**Escherichia coli Outer membrane protein W (ompW) [P0A915]**

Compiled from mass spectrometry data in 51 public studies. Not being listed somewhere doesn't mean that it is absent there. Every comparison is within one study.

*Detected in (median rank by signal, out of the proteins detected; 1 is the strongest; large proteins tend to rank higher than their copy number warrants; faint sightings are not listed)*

- cultured cells (Escherichia coli with Escherichia phage hildybeyeler): #77 of 2400 (1 study)
- biofilm: #340 of 2100 (2 studies, 120 to 560)
- cultured cells: #450 of 1900 (38 studies, middle half 200 to 740)
- adhered cells: #380 of 1000 (1 study)
- cultured cells (Escherichia coli with Escherichia virus T7): #1300 of 2700 (1 study)

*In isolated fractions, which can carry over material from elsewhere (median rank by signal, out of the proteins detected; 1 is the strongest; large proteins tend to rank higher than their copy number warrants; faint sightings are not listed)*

- cultured cells, extracellular vesicles: #16 of 660 (2 studies, 9 to 24)
- cultured cells, Tris/SDS-soluble fraction: #36 of 650 (1 study)
- cultured cells, inclusion bodies: #48 of 1100 (1 study)
- cultured cells, Tris/Triton X-100-soluble fraction: #62 of 820 (1 study)
- cultured cells, insoluble fraction: #150 of 2000 (2 studies, 27 to 270)
- cultured cells, outer membrane: #87 of 400 (1 study)
- cultured cells, membrane vesicles, gradient fraction 10: #210 of 1100 (1 study)
- cultured cells, membrane vesicles: #270 of 1500 (1 study)
- cultured cells, membrane vesicles, gradient fraction 8: #320 of 2000 (1 study)
- cultured cells, membrane vesicles, gradient fraction 7: #380 of 2000 (1 study)
- cultured cells, membrane vesicles, gradient fraction 11: #480 of 1900 (1 study)
- cultured cells, membrane vesicles, gradient fraction 6: #520 of 2000 (1 study)
- cultured cells, membranes: #530 of 2000 (1 study)

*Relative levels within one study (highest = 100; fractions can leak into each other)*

- fractions of cultured cells: membrane vesicles, gradient fraction 8 100, membrane vesicles 92, membrane vesicles, gradient fraction 7 81, membrane vesicles, gradient fraction 10 81, down to membrane vesicles, gradient fraction 3 6
- fractions of cultured cells: Tris/SDS-soluble fraction 100, Tris/Triton X-100-soluble fraction 73

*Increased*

- dnaKJ and lon deletion vs wild type — Escherichia coli MG1655 cells grown in LB — 1.7× (n=2)
- periplasmic hGH production (PhoA signal peptide) vs empty vector — Escherichia coli W3110 Δrha cells carrying a rhamnose-inducible expression vector, grown in LB — 2.1× (n=3)
- human serum vs RPMI medium, 2 h — Escherichia coli clinical strain MS14387 cells — 1.6× (n=6)
- early stationary phase vs exponential phase — Escherichia coli K-12 DH5α cells grown in M9LB medium — 5.1× (n=3)
- stationary phase (22 h) vs exponential phase (3 h) — Escherichia coli BLR(DE3) cells grown in Luria Bertani broth — 5.2× (n=5)
- 0.05 mM IPTG vs no IPTG, phaB plasmid — engineered E. coli strain MX203 cultures — 2.5× (n=3)
- 0.5 mM IPTG vs no IPTG, phaB plasmid — engineered E. coli strain MX203 cultures — 1.7× (n=3)

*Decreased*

- CP4-57 prophage deletion vs wild type, both with pMW118 vector — Escherichia coli BW25113 cultures carrying the pMW118 vector — 1.6× (n=3)
- editing-deficient IleRS vs wild-type IleRS, both with clpB deletion and norvaline added — Escherichia coli K-12 cells — 1.7× (n=4)
- periplasmic hGH production (Hbp signal peptide) vs empty vector — Escherichia coli W3110 Δrha cells carrying a rhamnose-inducible expression vector, grown in LB — quantified only in empty vector (n=3)
- fur ryhB double deletion vs wild type, anaerobic growth — uropathogenic Escherichia coli CFT073 cells grown in MOPS glucose minimal medium — 4.1× (n=3)
- 90 min outgrowth vs stationary phase (0 min) — Escherichia coli K-12 cells growing in LB — 10× (n=2)
- nitroxoline-resistant mutant M10 vs wild type — Escherichia coli ATCC 25922 grown to early stationary phase in Mueller-Hinton broth — 4.6× (n=4)
- recA deletion vs wild type, both treated with ciprofloxacin — Escherichia coli ATCC 25922 cultures in LB medium — 8.7× (n=6)
- recA deletion vs wild type, both treated with ciprofloxacin — Escherichia coli clinical isolate FI14 cultures in LB medium — quantified only in wild type (n=6)
- corramycin (0.125x MIC) vs DMSO — Escherichia coli ATCC 25922 cells grown in LB to early stationary phase — 3.7× (n=4)

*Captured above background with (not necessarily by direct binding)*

- DXPS-ABP 1 adduct pull-down vs biotin control — pull-downs from Escherichia coli MG1655 lysate with immobilized DXPS-ABP 1 adducts — 2.6× (n=3, technical repeats)

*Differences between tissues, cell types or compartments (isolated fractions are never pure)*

- Tris/Triton X-100-soluble fraction vs Tris-soluble fraction — Escherichia coli K-12 MG1655 cells grown in LB to early stationary phase — quantified only in Triton-soluble (n=3)
- Tris/SDS-soluble fraction vs Tris-soluble fraction — Escherichia coli K-12 MG1655 cells grown in LB to early stationary phase — quantified only in SDS-soluble (n=3)
- outer membrane vesicles vs parent whole bacteria — Escherichia coli cultured cells — 99× higher (n=3)